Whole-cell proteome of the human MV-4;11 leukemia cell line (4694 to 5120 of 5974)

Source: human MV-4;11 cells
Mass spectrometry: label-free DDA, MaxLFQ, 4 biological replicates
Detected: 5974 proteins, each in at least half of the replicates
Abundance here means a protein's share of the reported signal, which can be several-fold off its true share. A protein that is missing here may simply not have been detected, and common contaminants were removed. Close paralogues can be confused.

gene	protein	share (ppm)	seen_in
SHPRH	E3 ubiquitin-protein ligase SHPRH	8.8	3/4
POLR2M	DNA-directed RNA polymerase II subunit GRINL1A, isoforms 4/5	8.8	4/4
HEATR6	HEAT repeat-containing protein 6	8.8	4/4
TAOK1	Serine/threonine-protein kinase TAO1	8.8	4/4
TRAPPC1	Trafficking protein particle complex subunit 1	8.7	4/4
HIRA	Protein HIRA	8.7	4/4
SEMA4A	Semaphorin-4A	8.7	4/4
TNRC6B	Trinucleotide repeat-containing gene 6B protein	8.7	4/4
SIL1	Nucleotide exchange factor SIL1	8.7	4/4
C12orf57	Protein C10	8.7	4/4
TRMT10A	tRNA methyltransferase 10 homolog A	8.7	4/4
BCL7C	B-cell CLL/lymphoma 7 protein family member C	8.7	3/4
INIP	SOSS complex subunit C	8.7	3/4
ZCCHC17	Zinc finger CCHC domain-containing protein 17	8.6	4/4
RPAIN	RPA-interacting protein	8.6	4/4
DGUOK	Deoxyguanosine kinase, mitochondrial	8.6	4/4
CWC25	Pre-mRNA-splicing factor CWC25 homolog	8.6	4/4
ACAD8	Isobutyryl-CoA dehydrogenase, mitochondrial	8.6	4/4
ITPRIP	Inositol 1,4,5-trisphosphate receptor-interacting protein	8.6	3/4
PEX16	Peroxisomal membrane protein PEX16	8.6	4/4
F8A1	40-kDa huntingtin-associated protein	8.6	4/4
ACTMAP	Actin maturation protease	8.6	4/4
UBE2F	NEDD8-conjugating enzyme UBE2F	8.6	4/4
MRTFA	Myocardin-related transcription factor A	8.6	4/4
RPP25	Ribonuclease P protein subunit p25	8.6	4/4
ARK2N	Protein ARK2N	8.6	4/4
KLHDC4	Kelch domain-containing protein 4	8.5	4/4
DLGAP5	Disks large-associated protein 5	8.5	4/4
ECI2	Enoyl-CoA delta isomerase 2	8.5	4/4
SHCBP1	SHC SH2 domain-binding protein 1	8.5	4/4
PRKCI	Protein kinase C iota type	8.5	4/4
MED20	Mediator of RNA polymerase II transcription subunit 20	8.5	4/4
PIK3CB	Phosphatidylinositol 4,5-bisphosphate 3-kinase catalytic subunit beta isoform	8.5	4/4
R3HDM1	R3H domain-containing protein 1	8.5	4/4
FER	Tyrosine-protein kinase Fer	8.5	4/4
HS1BP3	HCLS1-binding protein 3	8.5	4/4
PDE3B	cGMP-inhibited 3',5'-cyclic phosphodiesterase 3B	8.5	4/4
BBX	HMG box transcription factor BBX	8.5	4/4
SNRNP27	U4/U6.U5 small nuclear ribonucleoprotein 27 kDa protein	8.5	4/4
CIZ1	Cip1-interacting zinc finger protein	8.5	4/4
DMAC2L	ATP synthase subunit s, mitochondrial	8.4	3/4
ACTR5	Actin-related protein 5	8.4	4/4
NFXL1	NF-X1-type zinc finger protein NFXL1	8.4	4/4
JUNB	Transcription factor JunB	8.4	4/4
BST1	ADP-ribosyl cyclase/cyclic ADP-ribose hydrolase 2	8.4	4/4
NLRC3	NLR family CARD domain-containing protein 3	8.4	3/4
MTRR	Methionine synthase reductase	8.4	4/4
DVL2	Segment polarity protein dishevelled homolog DVL-2	8.4	4/4
SLC43A1	Large neutral amino acids transporter small subunit 3	8.4	4/4
MICALL1	MICAL-like protein 1	8.4	4/4
ZNF318	Zinc finger protein 318	8.4	4/4
NFIC	Nuclear factor 1 C-type	8.4	4/4
TTK	Dual specificity protein kinase TTK	8.4	4/4
SSNA1	Microtubule nucleation factor SSNA1	8.4	4/4
DST	Dystonin	8.4	3/4
PRAG1	Inactive tyrosine-protein kinase PRAG1	8.4	4/4
PRMT7	Protein arginine N-methyltransferase 7	8.4	4/4
ATP11A	Phospholipid-transporting ATPase IH	8.3	4/4
MED28	Mediator of RNA polymerase II transcription subunit 28	8.3	3/4
MED6	Mediator of RNA polymerase II transcription subunit 6	8.3	4/4
KIF20A	Kinesin-like protein KIF20A	8.3	4/4
XXYLT1	Xyloside xylosyltransferase 1	8.3	4/4
NRAS	GTPase NRas	8.3	4/4
PRPF18	Pre-mRNA-splicing factor 18	8.3	4/4
MRGBP	MRG/MORF4L-binding protein	8.3	4/4
MRPL33	Large ribosomal subunit protein bL33m	8.3	3/4
SLC12A6	Solute carrier family 12 member 6	8.2	4/4
MYLK	Myosin light chain kinase, smooth muscle	8.2	3/4
IL18	Interleukin-18	8.2	4/4
C15orf39	Uncharacterized protein C15orf39	8.2	4/4
KDM2B	Lysine-specific demethylase 2B	8.2	4/4
BORCS7	BLOC-1-related complex subunit 7	8.2	2/4
SELENOO	Protein adenylyltransferase SelO, mitochondrial	8.2	4/4
CD58	Lymphocyte function-associated antigen 3	8.2	4/4
SIRT1	NAD-dependent protein deacetylase sirtuin-1	8.2	4/4
MYBPH	Myosin-binding protein H	8.2	4/4
TAMM41	Phosphatidate cytidylyltransferase, mitochondrial	8.2	4/4
UBN1	Ubinuclein-1	8.2	4/4
CMPK2	UMP-CMP kinase 2, mitochondrial	8.1	4/4
RPUSD4	Pseudouridylate synthase RPUSD4, mitochondrial	8.1	4/4
VPS26C	Vacuolar protein sorting-associated protein 26C	8.1	4/4
DTX3L	E3 ubiquitin-protein ligase DTX3L	8.1	4/4
CBFA2T3	Protein CBFA2T3	8.1	4/4
ERCC6L	DNA excision repair protein ERCC-6-like	8.1	4/4
SGF29	SAGA-associated factor 29	8.1	4/4
GET4	Golgi to ER traffic protein 4 homolog	8.1	4/4
PLEKHF1	Pleckstrin homology domain-containing family F member 1	8.1	4/4
SLC38A5	Sodium-coupled neutral amino acid transporter 5	8.1	4/4
USP28	Ubiquitin carboxyl-terminal hydrolase 28	8.1	3/4
FUT4	Alpha-(1,3)-fucosyltransferase 4	8.1	4/4
RBM4B	RNA-binding protein 4B	8.1	4/4
SSBP3	Single-stranded DNA-binding protein 3	8.1	3/4
ATG5	Autophagy protein 5	8.1	4/4
ZNF761	Zinc finger protein 761	8	3/4
CSRP3	Cysteine and glycine-rich protein 3	8	2/4
CLN6	Ceroid-lipofuscinosis neuronal protein 6	8	4/4
ZC3H7B	Zinc finger CCCH domain-containing protein 7B	8	4/4
SNX18	Sorting nexin-18	8	4/4
CEBPG	CCAAT/enhancer-binding protein gamma	8	4/4
GNG7	Guanine nucleotide-binding protein G(I)/G(S)/G(O) subunit gamma-7	8	3/4
CD276	CD276 antigen	8	4/4
PLPPR3	Phospholipid phosphatase-related protein type 3	8	4/4
NCALD	Neurocalcin-delta	8	4/4
RECQL4	ATP-dependent DNA helicase Q4	8	4/4
IVNS1ABP	Influenza virus NS1A-binding protein	8	3/4
GEMIN6	Gem-associated protein 6	7.9	4/4
FSAF1	40S small subunit processome assembly factor 1	7.9	4/4
GPATCH1	G patch domain-containing protein 1	7.9	4/4
HAUS5	HAUS augmin-like complex subunit 5	7.9	4/4
THAP12	52 kDa repressor of the inhibitor of the protein kinase	7.9	4/4
RHOF	Rho-related GTP-binding protein RhoF	7.9	4/4
BUB1B	Mitotic checkpoint serine/threonine-protein kinase BUB1 beta	7.9	4/4
EIF1AD	Probable RNA-binding protein EIF1AD	7.9	4/4
MEAF6	Chromatin modification-related protein MEAF6	7.9	4/4
TRAPPC10	Trafficking protein particle complex subunit 10	7.9	4/4
SLC25A10	Mitochondrial dicarboxylate carrier	7.9	4/4
ADIPOR2	Adiponectin receptor protein 2	7.9	4/4
PVR	Poliovirus receptor	7.9	4/4
BET1	BET1 homolog	7.9	4/4
CHCHD6	MICOS complex subunit MIC25	7.8	4/4
BNIP2	BCL2/adenovirus E1B 19 kDa protein-interacting protein 2	7.8	4/4
PPP1R11	E3 ubiquitin-protein ligase PPP1R11	7.8	4/4
PPFIBP1	Liprin-beta-1	7.8	4/4
SLC1A3	Excitatory amino acid transporter 1	7.8	3/4
AVL9	Late secretory pathway protein AVL9 homolog	7.8	4/4
TCP11L1	T-complex protein 11-like protein 1	7.8	4/4
MTFR1L	Mitochondrial fission regulator 1-like	7.8	4/4
BLOC1S4	Biogenesis of lysosome-related organelles complex 1 subunit 4	7.8	4/4
RNF170	E3 ubiquitin-protein ligase RNF170	7.8	4/4
KLC2	Kinesin light chain 2	7.8	4/4
TNIP1	TNFAIP3-interacting protein 1	7.8	4/4
TXNIP	Thioredoxin-interacting protein	7.8	4/4
TTC5	Tetratricopeptide repeat protein 5	7.7	4/4
GATB	Glutamyl-tRNA(Gln) amidotransferase subunit B, mitochondrial	7.7	4/4
MAN2B2	Epididymis-specific alpha-mannosidase	7.7	4/4
CCDC59	Thyroid transcription factor 1-associated protein 26	7.7	4/4
CCDC32	Coiled-coil domain-containing protein 32	7.7	4/4
NFATC1	Nuclear factor of activated T-cells, cytoplasmic 1	7.7	4/4
NARF	Nuclear prelamin A recognition factor	7.7	4/4
FCF1	rRNA-processing protein FCF1 homolog	7.7	4/4
ZNF281	Zinc finger protein 281	7.7	3/4
SIRT5	NAD-dependent protein deacylase sirtuin-5, mitochondrial	7.7	4/4
VSIR	V-type immunoglobulin domain-containing suppressor of T-cell activation	7.7	4/4
UBL7	Ubiquitin-like protein 7	7.7	4/4
TSEN2	tRNA-splicing endonuclease subunit Sen2	7.7	4/4
DTNBP1	Dysbindin	7.7	4/4
EMC10	ER membrane protein complex subunit 10	7.7	4/4
MACO1	Macoilin	7.7	4/4
KAT2A	Histone acetyltransferase KAT2A	7.7	4/4
TIPIN	TIMELESS-interacting protein	7.7	4/4
PIAS4	E3 SUMO-protein ligase PIAS4	7.6	4/4
TMEM38B	Trimeric intracellular cation channel type B	7.6	4/4
TMEM201	Transmembrane protein 201	7.6	4/4
TARBP2	RISC-loading complex subunit TARBP2	7.6	4/4
ITPRID2	Protein ITPRID2	7.6	4/4
MZT2A	Mitotic-spindle organizing protein 2A	7.6	4/4
EPM2AIP1	EPM2A-interacting protein 1	7.6	4/4
CDCA8	Borealin	7.6	4/4
NAF1	H/ACA ribonucleoprotein complex non-core subunit NAF1	7.6	4/4
MEF2C	Myocyte-specific enhancer factor 2C	7.6	4/4
ZNF687	Zinc finger protein 687	7.6	4/4
AGPAT2	1-acyl-sn-glycerol-3-phosphate acyltransferase beta	7.6	4/4
SDC2	Syndecan-2	7.6	4/4
TRIM27	Zinc finger protein RFP	7.6	4/4
PIGU	GPI-anchor transamidase component PIGU	7.6	4/4
ARL14EP	ARL14 effector protein	7.6	4/4
ZFAND6	AN1-type zinc finger protein 6	7.6	4/4
OPLAH	5-oxoprolinase	7.6	4/4
HMCES	Abasic site processing protein HMCES	7.5	4/4
RPS6KB2	Ribosomal protein S6 kinase beta-2	7.5	4/4
POLR2K	DNA-directed RNA polymerases I, II, and III subunit RPABC4	7.5	4/4
TSEN34	tRNA-splicing endonuclease subunit Sen34	7.5	4/4
LIAT1	Protein LIAT1	7.5	4/4
NFATC2IP	NFATC2-interacting protein	7.5	4/4
SMCR8	Guanine nucleotide exchange protein SMCR8	7.5	4/4
RGS19	Regulator of G-protein signaling 19	7.5	4/4
RRP36	Ribosomal RNA processing protein 36 homolog	7.5	4/4
BORCS5	BLOC-1-related complex subunit 5	7.5	4/4
CCNL2	Cyclin-L2	7.5	4/4
GOLPH3L	Golgi phosphoprotein 3-like	7.5	4/4
SLC25A15	Mitochondrial ornithine transporter 1	7.5	4/4
CMIP	C-Maf-inducing protein	7.5	3/4
RBMS1	RNA-binding motif, single-stranded-interacting protein 1	7.5	3/4
CHMP3	Charged multivesicular body protein 3	7.5	3/4
TMEM131	Transmembrane protein 131	7.5	4/4
PRDM2	PR domain zinc finger protein 2	7.5	3/4
TIMM10B	Mitochondrial import inner membrane translocase subunit Tim10 B	7.5	4/4
SLC27A1	Long-chain fatty acid transport protein 1	7.5	4/4
TBC1D17	TBC1 domain family member 17	7.5	4/4
NEK6	Serine/threonine-protein kinase Nek6	7.5	4/4
LYRM4	LYR motif-containing protein 4	7.5	4/4
EYA3	Protein phosphatase EYA3	7.4	4/4
CASP7	Caspase-7	7.4	4/4
HINT3	Adenosine 5'-monophosphoramidase HINT3	7.4	4/4
HELB	DNA helicase B	7.4	4/4
NPRL2	GATOR1 complex protein NPRL2	7.4	3/4
RBM38/RBM24	RNA-binding protein 38	7.4	4/4
SMG8	Nonsense-mediated mRNA decay factor SMG8	7.4	3/4
CIR1	Corepressor interacting with RBPJ 1	7.4	4/4
ARID3B	AT-rich interactive domain-containing protein 3B	7.4	4/4
BAP1	Ubiquitin carboxyl-terminal hydrolase BAP1	7.4	4/4
PCBD2	Pterin-4-alpha-carbinolamine dehydratase 2	7.4	4/4
CEP128	Centrosomal protein of 128 kDa	7.4	3/4
PDSS2	All trans-polyprenyl-diphosphate synthase PDSS2	7.4	4/4
ECD	Protein ecdysoneless homolog	7.4	4/4
DPCD	Protein DPCD	7.4	4/4
N4BP1	NEDD4-binding protein 1	7.3	4/4
LRRC41	Leucine-rich repeat-containing protein 41	7.3	4/4
APOO	MICOS complex subunit MIC26	7.3	3/4
ALDH3B1	Aldehyde dehydrogenase family 3 member B1	7.3	4/4
YRDC	Threonylcarbamoyl-AMP synthase	7.3	4/4
PARP14	Protein mono-ADP-ribosyltransferase PARP14	7.3	4/4
TAF10	Transcription initiation factor TFIID subunit 10	7.3	4/4
ZCCHC9	Zinc finger CCHC domain-containing protein 9	7.3	3/4
KMT2B	Histone-lysine N-methyltransferase 2B	7.3	4/4
DNMT3A	DNA (cytosine-5)-methyltransferase 3A	7.3	3/4
SKA1	SKA complex subunit 1	7.3	4/4
SFXN2	Sideroflexin-2	7.3	4/4
CEP97	Centrosomal protein of 97 kDa	7.3	4/4
ACYP2	Acylphosphatase-2	7.3	4/4
SURF1	Surfeit locus protein 1	7.3	4/4
WDR83	WD repeat domain-containing protein 83	7.3	4/4
RAI1	Retinoic acid-induced protein 1	7.3	3/4
SS18	Protein SSXT	7.3	4/4
NAGK	N-acetyl-D-glucosamine kinase	7.3	3/4
KNL1	Outer kinetochore KNL1 complex subunit KNL1	7.2	3/4
RPS6KA5	Ribosomal protein S6 kinase alpha-5	7.2	4/4
NFATC3	Nuclear factor of activated T-cells, cytoplasmic 3	7.2	4/4
PCGF6	Polycomb group RING finger protein 6	7.2	4/4
GCC1	GRIP and coiled-coil domain-containing protein 1	7.2	3/4
CCNY	Cyclin-Y	7.2	4/4
NSMCE4A	Non-structural maintenance of chromosomes element 4 homolog A	7.2	4/4
ARHGAP27	Rho GTPase-activating protein 27	7.2	4/4
LENG1	Leukocyte receptor cluster member 1	7.2	4/4
PRR12	Proline-rich protein 12	7.2	4/4
NCF2	Neutrophil cytosol factor 2	7.2	4/4
PARG	Poly(ADP-ribose) glycohydrolase	7.2	4/4
MAN2A1	Alpha-mannosidase 2	7.2	4/4
SRFBP1	Serum response factor-binding protein 1	7.2	4/4
EOGT	EGF domain-specific O-linked N-acetylglucosamine transferase	7.2	4/4
SBF1	Myotubularin-related protein 5	7.2	4/4
TEX30	Testis-expressed protein 30	7.2	4/4
STX17	Syntaxin-17	7.2	4/4
NOCT	Nocturnin	7.2	4/4
CNNM3	Metal transporter CNNM3	7.2	4/4
ZNF280C	Zinc finger protein 280C	7.1	4/4
CASC3	Protein CASC3	7.1	4/4
WDR47	WD repeat-containing protein 47	7.1	4/4
UBE2H	Ubiquitin-conjugating enzyme E2 H	7.1	3/4
PAN2	PAN2-PAN3 deadenylation complex catalytic subunit PAN2	7.1	4/4
MSRB2	Methionine-R-sulfoxide reductase B2, mitochondrial	7.1	4/4
GTF2H4	General transcription factor IIH subunit 4	7.1	4/4
NUP42	Nucleoporin NUP42	7.1	4/4
TLE4	Transducin-like enhancer protein 4	7.1	4/4
PLCG1	1-phosphatidylinositol 4,5-bisphosphate phosphodiesterase gamma-1	7.1	4/4
STEAP3	Metalloreductase STEAP3	7.1	4/4
GCAT	2-amino-3-ketobutyrate coenzyme A ligase, mitochondrial	7.1	4/4
AGO1	Protein argonaute-1	7.1	4/4
ARB2A	Cotranscriptional regulator ARB2A	7.1	4/4
VTI1A	Vesicle transport through interaction with t-SNAREs homolog 1A	7.1	4/4
MBD1	Methyl-CpG-binding domain protein 1	7.1	4/4
COMMD7	COMM domain-containing protein 7	7.1	4/4
DTNA	Dystrobrevin alpha	7.1	4/4
ZNF800	Zinc finger protein 800	7.1	4/4
PNPLA2	Patatin-like phospholipase domain-containing protein 2	7.1	4/4
PRXL2B	Prostamide/prostaglandin F synthase	7.1	4/4
CIC	Protein capicua homolog	7	4/4
MLF2	Myeloid leukemia factor 2	7	4/4
TPK1	Thiamine pyrophosphokinase 1	7	4/4
A6NP81		7	4/4
WWP2	NEDD4-like E3 ubiquitin-protein ligase WWP2	7	4/4
ACOT11	Acyl-coenzyme A thioesterase 11	7	4/4
TYW1/TYW1B	S-adenosyl-L-methionine-dependent tRNA 4-demethylwyosine synthase TYW1	7	4/4
IRF2	Interferon regulatory factor 2	7	4/4
CYTH4	Cytohesin-4	7	4/4
SGK3	Serine/threonine-protein kinase Sgk3	7	4/4
MBD4	Methyl-CpG-binding domain protein 4	7	4/4
NFKBIE	NF-kappa-B inhibitor epsilon	7	4/4
CDK5RAP2	CDK5 regulatory subunit-associated protein 2	7	4/4
MAN1B1	Endoplasmic reticulum mannosyl-oligosaccharide 1,2-alpha-mannosidase	7	4/4
HSD17B7	3-keto-steroid reductase/17-beta-hydroxysteroid dehydrogenase 7	7	4/4
GOSR2	Golgi SNAP receptor complex member 2	7	3/4
PAK4	Serine/threonine-protein kinase PAK 4	7	4/4
PARL	Presenilin-associated rhomboid-like protein, mitochondrial	6.9	4/4
NTHL1	Endonuclease III-like protein 1	6.9	4/4
PALD1	Paladin	6.9	4/4
KLF16	Krueppel-like factor 16	6.9	4/4
PDCD2	Programmed cell death protein 2	6.9	4/4
FAM118B	Protein FAM118B	6.9	3/4
TBP/TBPL2	TATA-box-binding protein	6.9	4/4
NADK	NAD kinase	6.9	4/4
PSMG3	Proteasome assembly chaperone 3	6.9	4/4
MYH7B	Myosin-7B	6.9	4/4
TAF12	Transcription initiation factor TFIID subunit 12	6.9	4/4
ULK3	Serine/threonine-protein kinase ULK3	6.9	4/4
SMYD3	Histone-lysine N-methyltransferase SMYD3	6.9	4/4
LPCAT4	Lysophospholipid acyltransferase LPCAT4	6.9	4/4
MAP4K5	Mitogen-activated protein kinase kinase kinase kinase 5	6.9	3/4
RIGI	Antiviral innate immune response receptor RIG-I	6.8	4/4
FBXL6	F-box/LRR-repeat protein 6	6.8	4/4
MAU2	MAU2 chromatid cohesion factor homolog	6.8	4/4
XIAP	E3 ubiquitin-protein ligase XIAP	6.8	4/4
RWDD4	RWD domain-containing protein 4	6.8	4/4
ALG13	UDP-N-acetylglucosamine transferase subunit ALG13	6.8	4/4
RBM47	RNA-binding protein 47	6.8	4/4
TFB1M	Dimethyladenosine transferase 1, mitochondrial	6.8	4/4
BCL10	B-cell lymphoma/leukemia 10	6.8	3/4
MAP3K4	Mitogen-activated protein kinase kinase kinase 4	6.8	4/4
ZBTB7B	Zinc finger and BTB domain-containing protein 7B	6.8	4/4
RRAS	Ras-related protein R-Ras	6.8	4/4
SNX20	Sorting nexin-20	6.8	4/4
CCDC61	Centrosomal protein CCDC61	6.7	4/4
TGFBR1	TGF-beta receptor type-1	6.7	4/4
KRTCAP2	Dolichyl-diphosphooligosaccharide--protein glycosyltransferase subunit KCP2	6.7	4/4
INPP1	Inositol polyphosphate 1-phosphatase	6.7	4/4
DHX35	Probable ATP-dependent RNA helicase DHX35	6.7	4/4
TMEM167A	Protein kish-A	6.7	3/4
PDE4DIP	Myomegalin	6.7	4/4
TJAP1	Tight junction-associated protein 1	6.7	4/4
MEN1	Menin	6.7	4/4
USF2	Upstream stimulatory factor 2	6.7	4/4
PLEKHF2	Pleckstrin homology domain-containing family F member 2	6.6	4/4
MSL2	E3 ubiquitin-protein ligase MSL2	6.6	4/4
GORAB	RAB6-interacting golgin	6.6	3/4
LCMT1	Leucine carboxyl methyltransferase 1	6.6	4/4
TRMU	Mitochondrial tRNA-specific 2-thiouridylase 1	6.6	4/4
CDYL	Chromodomain Y-like protein	6.6	4/4
HAUS3	HAUS augmin-like complex subunit 3	6.6	4/4
MED11	Mediator of RNA polymerase II transcription subunit 11	6.6	4/4
POLE2	DNA polymerase epsilon subunit 2	6.6	4/4
BTD	Biotinidase	6.6	4/4
ANK2	Ankyrin-2	6.6	2/4
MGLL	Monoglyceride lipase	6.6	2/4
SCRN2	Secernin-2	6.6	4/4
MAP1LC3B/MAP1LC3B2	Microtubule-associated protein 1 light chain 3 beta	6.5	3/4
PUS3	tRNA pseudouridine(38/39) synthase	6.5	3/4
GCSH	Glycine cleavage system H protein, mitochondrial	6.5	3/4
COQ8B	Atypical kinase COQ8B, mitochondrial	6.5	4/4
MRPL35	Large ribosomal subunit protein bL35m	6.5	4/4
ZNF644	Zinc finger protein 644	6.5	4/4
PDE6D	Retinal rod rhodopsin-sensitive cGMP 3',5'-cyclic phosphodiesterase subunit delta	6.5	4/4
ITM2B	Integral membrane protein 2B	6.5	4/4
STAMBPL1	AMSH-like protease	6.5	4/4
CASP6	Caspase-6	6.5	4/4
GRB10	Growth factor receptor-bound protein 10	6.5	4/4
NLRX1	NLR family member X1	6.5	4/4
CANT1	Soluble calcium-activated nucleotidase 1	6.5	4/4
NUDT7	Peroxisomal coenzyme A diphosphatase NUDT7	6.5	4/4
FLCN	Folliculin	6.5	4/4
GDE1	Glycerophosphodiester phosphodiesterase 1	6.5	2/4
TTC33	Tetratricopeptide repeat protein 33	6.5	4/4
C17orf75	Protein Njmu-R1	6.4	4/4
TIMM17A	Mitochondrial import inner membrane translocase subunit Tim17-A	6.4	3/4
TRAPPC6B	Trafficking protein particle complex subunit 6B	6.4	4/4
D2HGDH	D-2-hydroxyglutarate dehydrogenase, mitochondrial	6.4	4/4
ITSN1	Intersectin-1	6.4	3/4
SLC30A7	Zinc transporter 7	6.4	4/4
TTC39C	Tetratricopeptide repeat protein 39C	6.4	4/4
GLT8D1	Glycosyltransferase 8 domain-containing protein 1	6.4	4/4
SLC35E1	Solute carrier family 35 member E1	6.4	4/4
MED9	Mediator of RNA polymerase II transcription subunit 9	6.4	4/4
PMS1	PMS1 protein homolog 1	6.4	4/4
KDM1B	Lysine-specific histone demethylase 2	6.4	4/4
FBXO3	F-box only protein 3	6.4	4/4
ODR4	Protein odr-4 homolog	6.4	4/4
TRIM38	E3 ubiquitin-protein ligase TRIM38	6.4	3/4
MTMR1	Phosphatidylinositol-3-phosphate phosphatase MTMR1	6.4	4/4
ENDOD1	Endonuclease domain-containing 1 protein	6.4	4/4
SMIM11	Small integral membrane protein 11	6.4	4/4
HSP90AB4P	Putative heat shock protein HSP 90-beta 4	6.4	4/4
ZFPL1	Zinc finger protein-like 1	6.4	3/4
SELENOH	Selenoprotein H	6.4	3/4
E2F4	Transcription factor E2F4	6.3	3/4
NEPRO	Nucleolus and neural progenitor protein	6.3	4/4
CYLD	Ubiquitin carboxyl-terminal hydrolase CYLD	6.3	4/4
ZFYVE19	Abscission/NoCut checkpoint regulator	6.3	4/4
MRPL51	Large ribosomal subunit protein mL51	6.3	4/4
NF2	Merlin	6.3	4/4
MTHFS	5-formyltetrahydrofolate cyclo-ligase	6.3	3/4
UBE2L6	Ubiquitin/ISG15-conjugating enzyme E2 L6	6.3	3/4
IGFLR1	IGF-like family receptor 1	6.3	4/4
INPP5A	Inositol polyphosphate-5-phosphatase A	6.3	4/4
PCLAF	PCNA-associated factor	6.3	4/4
HAUS8	HAUS augmin-like complex subunit 8	6.3	4/4
PON2	Paraoxonase	6.3	4/4
PARS2	Probable proline--tRNA ligase, mitochondrial	6.3	4/4
EMC4	ER membrane protein complex subunit 4	6.3	4/4
KDELR2	ER lumen protein-retaining receptor 2	6.3	4/4
MAPK8/MAPK10	Mitogen-activated protein kinase 8	6.3	4/4
CWF19L2	CWF19-like protein 2	6.3	4/4
BCL11A	BCL11 transcription factor A	6.3	4/4
SDR39U1	Epimerase family protein SDR39U1	6.3	4/4
RANBP6	Ran-binding protein 6	6.3	4/4
ADPRH	ADP-ribosylhydrolase ARH1	6.3	4/4
PARP2	Poly [ADP-ribose] polymerase 2	6.3	4/4
L3HYPDH	Trans-3-hydroxy-L-proline dehydratase	6.3	4/4
YBEY	Endoribonuclease YbeY	6.3	4/4
AP5Z1	AP-5 complex subunit zeta-1	6.3	4/4
CARNMT1	Carnosine N-methyltransferase	6.3	4/4
MAN2A2	Alpha-mannosidase 2x	6.3	4/4
CHCHD1	Small ribosomal subunit protein mS37	6.3	3/4
RETREG3	Reticulophagy regulator 3	6.2	4/4
HLA-E	HLA class I histocompatibility antigen, alpha chain E	6.2	4/4
STX10	Syntaxin-10	6.2	3/4
NSUN6	tRNA (cytosine(72)-C(5))-methyltransferase NSUN6	6.2	4/4
TSSC4	U5 small nuclear ribonucleoprotein TSSC4	6.2	3/4
TBCEL	Tubulin-specific chaperone cofactor E-like protein	6.2	4/4
NRF1	Nuclear respiratory factor 1	6.2	4/4
RBMX2	RNA-binding motif protein, X-linked 2	6.2	4/4
ITGA6	Integrin alpha-6	6.2	2/4
TSEN54	tRNA-splicing endonuclease subunit Sen54	6.2	4/4
SPNS1	Protein spinster homolog 1	6.2	4/4
FAM98C	Protein FAM98C	6.2	4/4
IGFBP2	Insulin-like growth factor-binding protein 2	6.2	4/4
CLGN	Calmegin	6.2	3/4
ZNF217	Zinc finger protein 217	6.2	4/4
CABIN1	Calcineurin-binding protein cabin-1	6.2	2/4
ZBTB8OS	Protein archease	6.2	4/4
SLC4A7	Sodium bicarbonate cotransporter 3	6.1	3/4
HIF1AN	Hypoxia-inducible factor 1-alpha inhibitor	6.1	3/4
NUDT14	Uridine diphosphate glucose pyrophosphatase NUDT14	6.1	4/4
MTRES1	Mitochondrial transcription rescue factor 1	6.1	4/4
POGK	Pogo transposable element with KRAB domain	6.1	4/4
DMAC2	Distal membrane-arm assembly complex protein 2	6.1	4/4
FPGS	Folylpolyglutamate synthase, mitochondrial	6.1	4/4
RYBP	RING1 and YY1-binding protein	6.1	4/4
CDKN2C	Cyclin-dependent kinase 4 inhibitor C	6.1	3/4